Chlorocebus sabaeus NCSTN – Nicastrin

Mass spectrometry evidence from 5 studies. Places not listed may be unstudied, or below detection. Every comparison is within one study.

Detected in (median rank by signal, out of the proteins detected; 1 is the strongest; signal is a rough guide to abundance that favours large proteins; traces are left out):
COS-7 cells; #810 of 7900 (1 study)
Vero E6 cells; #2100 of 5100 (2 studies, 730 to 3400)
Vero E6 cells (Chlorocebus sabaeus with Severe acute respiratory syndrome coronavirus 2); #2400 of 4300 (4 studies, 900 to 3600)